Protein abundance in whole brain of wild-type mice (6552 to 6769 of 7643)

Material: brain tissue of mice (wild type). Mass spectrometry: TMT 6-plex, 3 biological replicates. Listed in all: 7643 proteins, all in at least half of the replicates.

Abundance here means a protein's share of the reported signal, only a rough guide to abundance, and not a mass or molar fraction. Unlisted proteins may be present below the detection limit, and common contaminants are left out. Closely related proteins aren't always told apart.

Cullin 7 (Cul7): 8 ppm; MKIAA0572 protein (Mcm3ap): 8 ppm; Intraflagellar transport protein 46 homolog (Ift46): 8 ppm; Protein Spryd3 (Spryd3): 8 ppm; Protein FAM102B (Fam102b): 8 ppm; Steryl-sulfatase (Sts): 8 ppm; Small integral membrane protein 20 (Smim20): 7.9 ppm; RNA-binding protein 12B-A (Rbm12b1): 7.9 ppm; Leucine-rich repeat transmembrane neuronal protein 3 (Lrrtm3): 7.9 ppm.
BTB/POZ domain-containing protein 1 (Btbd1): 7.9 ppm; N-acyl-aromatic-L-amino acid amidohydrolase (carboxylate-forming) (Acy3): 7.9 ppm; Corticotropin-releasing factor receptor 2 (Crhr2): 7.9 ppm; Golgi phosphoprotein 3-like (Golph3l): 7.9 ppm; Protein N-terminal asparagine amidohydrolase (Ntan1): 7.9 ppm; Fractalkine (Cx3cl1): 7.9 ppm; Reticulon-4 receptor (Rtn4r): 7.9 ppm; Pantothenate kinase 1 (Pank1): 7.9 ppm; Threonylcarbamoyladenosine tRNA methylthiotransferase (Cdkal1): 7.9 ppm.
Alpha- and gamma-adaptin-binding protein p34 (Aagab): 7.9 ppm; Guanylate-binding protein 7 (Gbp7): 7.8 ppm; DNA excision repair protein ERCC-6 (Ercc6): 7.8 ppm; YjeF N-terminal domain-containing protein 3 (Yjefn3): 7.8 ppm; Transmembrane protein 70, mitochondrial (Tmem70): 7.8 ppm; Serine palmitoyltransferase 2 (Sptlc2): 7.8 ppm; Reticulon (Rtn2): 7.8 ppm; Vesicle-associated membrane protein 5 (Vamp5): 7.8 ppm; PDZ domain-containing protein 4 (Pdzd4): 7.8 ppm.
Intraflagellar transport protein 52 homolog (Ift52): 7.8 ppm; Putative uncharacterized protein (Fuca1): 7.8 ppm; Protein argonaute-3 (Ago3): 7.8 ppm; Transcription intermediary factor 1-alpha (Trim24): 7.8 ppm; UTP18, small subunit (SSU) processome component, homolog (Yeast) (Utp18): 7.8 ppm; P2X purinoceptor (P2rx7): 7.8 ppm; Protein Pigg (Pigg): 7.8 ppm; Pre-mRNA-splicing factor SYF2 (Syf2): 7.8 ppm; Mannoside acetylglucosaminyltransferase 5 (Mgat5): 7.8 ppm.
Putative uncharacterized protein (Coch): 7.7 ppm; Kelch domain-containing protein 7A (Klhdc7a): 7.7 ppm; Potassium channel subfamily K member 2 (Kcnk2): 7.7 ppm; PTB domain-containing engulfment adapter protein 1 (Gulp1): 7.7 ppm; Ras-related protein Rab-3D (Rab3d): 7.7 ppm; Polymerase (DNA directed), gamma 2, accessory subunit (Polg2): 7.7 ppm; Tissue-type plasminogen activator (Plat): 7.7 ppm; Putative uncharacterized protein (Lgi4): 7.7 ppm; Solute carrier family 66 member 2 (Slc66a2): 7.7 ppm.
Zinc finger matrin-type protein 4 (Zmat4): 7.7 ppm; Fcgrt protein (Fcgrt): 7.7 ppm; ABI gene family member 3 (Abi3): 7.7 ppm; U3 small nucleolar RNA-associated protein NOL7 (Nol7): 7.7 ppm; HMG box transcription factor BBX (Bbx): 7.7 ppm; mRNA export factor GLE1 (Gle1): 7.6 ppm; Complement factor I (Cfi): 7.6 ppm; Soluble calcium-activated nucleotidase 1 (Cant1): 7.6 ppm; Mitochondrial coenzyme A diphosphatase NUDT8 (Nudt8): 7.6 ppm.
Protein spire homolog 2 (Spire2): 7.6 ppm; Sialate O-acetylesterase (Siae): 7.6 ppm; Protein phosphatase Slingshot homolog 3 (Ssh3): 7.6 ppm; CD151 antigen (Cd151): 7.6 ppm; Metalloreductase STEAP2 (Steap2): 7.6 ppm; Sprouty-related, EVH1 domain-containing protein 2 (Spred2): 7.6 ppm; Glutamyl-tRNA(Gln) amidotransferase subunit C, mitochondrial (Gatc): 7.6 ppm; Small ribosomal subunit protein mS33 (Mrps33): 7.6 ppm; Small integral membrane protein 13 (Smim13): 7.6 ppm.
Zinc fingers and homeoboxes 3 (Zhx3): 7.6 ppm; Replication factor C subunit 1 (Rfc1): 7.6 ppm; P2Y purinoceptor 1 (P2ry1): 7.6 ppm; Inactive phospholipid phosphatase 7 (Plpp7): 7.5 ppm; Glutaminase liver isoform, mitochondrial (Gls2): 7.5 ppm; Testis development-related protein (Tdrp): 7.5 ppm; UDP-N-acetylglucosamine transferase subunit ALG13 (Alg13): 7.5 ppm; D-ribitol-5-phosphate cytidylyltransferase (Crppa): 7.5 ppm; GATA zinc finger domain-containing protein 1 (Gatad1): 7.5 ppm.
Prolyl-tRNA synthetase associated domain-containing protein 1 (Prorsd1): 7.5 ppm; VPS9-ankyrin-repeat protein (Ankrd27): 7.5 ppm; Putative uncharacterized protein (Cdk5r1): 7.5 ppm; Semaphorin-4F (Sema4f): 7.5 ppm; E3 ubiquitin-protein ligase TRIM56 (Trim56): 7.5 ppm; BRCA2 and CDKN1A-interacting protein (Bccip): 7.5 ppm; Transcription factor 4 (Tcf4): 7.5 ppm; F-box only protein 33 (Fbxo33): 7.4 ppm; Heparan-sulfate 6-O-sulfotransferase 1 (Hs6st1): 7.4 ppm.
EF-hand domain-containing protein D1 (Efhd1): 7.4 ppm; Putative uncharacterized protein (Lmod1): 7.4 ppm; Arf-GAP with coiled-coil, ANK repeat and PH domain-containing protein (Acap3): 7.4 ppm; Caspase-1 (Casp1): 7.4 ppm; Solute carrier family 26 member 6 (Slc26a6): 7.4 ppm; Deoxyuridine 5'-triphosphate nucleotidohydrolase (Dut): 7.4 ppm; Probable RNA-binding protein 19 (Rbm19): 7.4 ppm; Plakophilin-2 (Pkp2): 7.4 ppm; Replication termination factor 2 (Rtfdc1): 7.4 ppm.
Echinoderm microtubule-associated protein-like 3 (Eml3): 7.4 ppm; Pre-mRNA-splicing factor CWC25 homolog (Cwc25): 7.4 ppm; E3 SUMO-protein ligase PIAS2 (Pias2): 7.4 ppm; Protein Ccdc149 (Ccdc149): 7.4 ppm; Protein Plekhg1 (Plekhg1): 7.4 ppm; U3 small nucleolar RNA-associated protein 4 homolog (Cirh1a): 7.3 ppm; Ataxin-1 (Atxn1): 7.3 ppm; Leucine rich repeat containing 10B (Lrrc10b): 7.3 ppm; Exosome component 7 (Exosc7): 7.3 ppm.
Caspase-6 (Casp6): 7.3 ppm; m7GpppN-mRNA hydrolase NUDT17 (Nudt17): 7.3 ppm; Centrosomal protein of 120 kDa (Cep120): 7.3 ppm; Sonic hedgehog protein (Shh): 7.3 ppm; Zinc finger and BTB domain containing 16 (Zbtb16): 7.3 ppm; Nitric oxide-associated protein 1 (Noa1): 7.3 ppm; Mediator of RNA polymerase II transcription subunit 18 (Med18): 7.3 ppm; Transcription initiation factor TFIID subunit 9B (Taf9b): 7.3 ppm; Ankyrin repeat domain-containing protein 49 (Ankrd49): 7.3 ppm.
Centrosome-associated protein CEP250 (Cep250): 7.3 ppm; Calmodulin-binding transcription activator 2 (Camta2): 7.3 ppm; Protein C-mannosyl-transferase DPY19L3 (Dpy19l3): 7.3 ppm; Protein HGH1 homolog (Hgh1): 7.3 ppm; MCG6979, isoform CRA_a (0610009B22Rik): 7.3 ppm; Mitochondrial import inner membrane translocase subunit Tim17-A (Timm17a): 7.3 ppm; Growth hormone-regulated TBC protein 1 (Grtp1): 7.2 ppm; Mdm1 protein (Mdm1): 7.2 ppm; Kinesin-like protein KIFC3 (Kifc3): 7.2 ppm.
Apoptosis-associated speck-like protein containing a CARD (Pycard): 7.2 ppm; Activated CDC42 kinase 1 (Tnk2): 7.2 ppm; PILR alpha-associated neural protein (Pianp): 7.2 ppm; Maspardin (Spg21): 7.2 ppm; Receptor-type tyrosine-protein phosphatase U (Ptpru): 7.2 ppm; Intraflagellar transport protein 27 homolog (Ift27): 7.2 ppm; Protein 2700097O09Rik (2700097O09Rik): 7.2 ppm; Peripheral-type benzodiazepine receptor-associated protein 1 (Tspoap1): 7.2 ppm; Transport and Golgi organization protein 6 homolog (Tango6): 7.2 ppm.
Exosome complex component CSL4 (Exosc1): 7.2 ppm; Uncharacterized protein C7orf57 homolog (Gm11992): 7.2 ppm; Nudt6 protein (Nudt6): 7.2 ppm; Kinesin family member C1 (Kifc1): 7.2 ppm; Bone morphogenetic protein receptor type-1A (Bmpr1a): 7.2 ppm; TATA box-binding protein-like 1 (Tbpl1): 7.2 ppm; Ligand-dependent nuclear receptor-interacting factor 1 (Lrif1): 7.2 ppm; Putative uncharacterized protein (Sar1b): 7.2 ppm; Serine/threonine-protein kinase 11-interacting protein (Stk11ip): 7.2 ppm.
Kinesin-like protein KIF13A (Kif13a): 7.2 ppm; Transmembrane protein 100 (Tmem100): 7.1 ppm; Nicotinamide/nicotinic acid mononucleotide adenylyltransferase 2 (Nmnat2): 7.1 ppm; Plexin-A3 (Plxna3): 7.1 ppm; MKIAA1406 protein (Anapc2): 7.1 ppm; Myocyte-specific enhancer factor 2D (Mef2d): 7.1 ppm; WD repeat-containing protein 70 (Wdr70): 7.1 ppm; Cadherin-20 (Cdh20): 7.1 ppm; Putative uncharacterized protein (Pdcl): 7.1 ppm.
Protein Wiz (Wiz): 7.1 ppm; Gamma-tubulin complex component 4 (Tubgcp4): 7.1 ppm; N-alpha-acetyltransferase 38, NatC auxiliary subunit (Naa38): 7.1 ppm; Multiple epidermal growth factor-like domains protein 8 (Megf8): 7.1 ppm; Cytochrome c oxidase assembly protein COX20, mitochondrial (Cox20): 7.1 ppm; Progestin and adipoQ receptor family member 4 (Paqr4): 7.1 ppm; Depdc6-001 (Deptor): 7.1 ppm; DNA-directed RNA polymerase II subunit RPB4 (Polr2d): 7.1 ppm; Myb-related transcription factor, partner of profilin (Mypop): 7.1 ppm.
Serine/threonine-protein kinase 17B (Stk17b): 7 ppm; Dual specificity tyrosine-phosphorylation-regulated kinase 1B (Dyrk1b): 7 ppm; SAYSvFN domain-containing protein 1 (Saysd1): 7 ppm; PWWP domain-containing DNA repair factor 3A (Pwwp3a): 7 ppm; KICSTOR subunit 2 (Kics2): 7 ppm; 5-hydroxytryptamine receptor 2A (Htr2a): 7 ppm; Acid-sensing ion channel 1 (Asic1): 7 ppm; PAN2-PAN3 deadenylation complex subunit Pan3 (Pan3): 7 ppm; Coiled-coil domain containing 32 (Ccdc32): 7 ppm.
Large ribosomal subunit protein mL42 (Mrpl42): 7 ppm; Formin-1 (Fmn1): 7 ppm; Protein KTI12 homolog (Kti12): 7 ppm; PRELI domain-containing protein 1, mitochondrial (Prelid1): 7 ppm; Protein sprouty homolog 3 (Spry3): 6.9 ppm; Sorting nexin-29 (Snx29): 6.9 ppm; Fibulin-5 (Fbln5): 6.9 ppm; Vesicle-associated membrane protein 3 (Vamp3): 6.9 ppm; Protein 0610010K14Rik (0610010K14Rik): 6.9 ppm.
Histone lysine demethylase PHF8 (Phf8): 6.9 ppm; Mediator of RNA polymerase II transcription subunit 1 (Med1): 6.9 ppm; E3 ubiquitin-protein ligase TM129 (Tmem129): 6.9 ppm; Ectonucleoside triphosphate diphosphohydrolase 6 (Entpd6): 6.9 ppm; Taperin (Tprn): 6.9 ppm; SH3 and PX domain-containing protein 2B (Sh3pxd2b): 6.9 ppm; Transcription factor JunB (Junb): 6.9 ppm; Zinc finger CCHC domain-containing protein 18 (Zcchc18): 6.9 ppm; Retinol dehydrogenase 10 (Rdh10): 6.9 ppm.
Anthrax toxin receptor 1 (Antxr1): 6.9 ppm; Bystin (Bysl): 6.8 ppm; Glucose-induced degradation protein 4 homolog (Gid4): 6.8 ppm; Putative uncharacterized protein (Mad2l1): 6.8 ppm; N-acylglucosamine 2-epimerase (Renbp): 6.8 ppm; Protein Pcdhb10 (Pcdhb10): 6.8 ppm; Paired box protein Pax-6 (Pax6): 6.8 ppm; Cadherin-5 (Cdh5): 6.8 ppm; Chromodomain-helicase-DNA-binding protein 6 (Chd6): 6.8 ppm.
Complement C1q subcomponent subunit C (C1qc): 6.8 ppm; Ras association domain-containing protein 5 (Rassf5): 6.8 ppm; Peroxisomal membrane protein 2 (Pxmp2): 6.8 ppm; Serine/threonine-protein phosphatase 6 regulatory ankyrin repeat subunit B (Ankrd44): 6.8 ppm; MKIAA4018 protein (Lrrc1): 6.8 ppm; Putative uncharacterized protein (Golm1): 6.8 ppm; Protein FAM32A (Fam32a): 6.7 ppm; Bcl-2-related ovarian killer protein (Bok): 6.7 ppm; Intraflagellar transport 88 homolog (Chlamydomonas) (Ift88): 6.7 ppm.
RNA ligase 1 (Rlig1): 6.7 ppm; Endoglin (Eng): 6.7 ppm; UBX domain-containing protein 2A (Ubxn2a): 6.7 ppm; Low affinity immunoglobulin gamma Fc region receptor III (Fcgr3): 6.7 ppm; Cleavage stimulation factor subunit 2 tau variant (Cstf2t): 6.7 ppm; Upstream stimulatory factor 2 (Usf2): 6.7 ppm; DNA-directed RNA polymerases I, II, and III subunit RPABC2 (Polr2f): 6.7 ppm; NIN1/RPN12 binding protein 1 homolog (S. cerevisiae) (Nob1): 6.7 ppm; Myc-associated zinc finger protein (Maz): 6.7 ppm.
Heat shock protein beta-8 (Hspb8): 6.7 ppm; LIM domain-binding protein 1 (Ldb1): 6.7 ppm; SH3 domain-binding protein 5-like (Sh3bp5l): 6.7 ppm; Solute carrier family 25 member 36 (Slc25a36): 6.7 ppm; ADP-ribosylation factor-like protein 6-interacting protein 4 (Arl6ip4): 6.7 ppm; Putative uncharacterized protein (Aar2): 6.7 ppm; E3 ubiquitin ligase Rnf157 (Rnf157): 6.7 ppm; DNA-directed RNA polymerase III subunit RPC3 (Polr3c): 6.7 ppm; DNA/RNA-binding protein KIN17 (Kin): 6.7 ppm.
Tetraspanin-6 (Tspan6): 6.7 ppm; Putative uncharacterized protein (Atg4d): 6.7 ppm.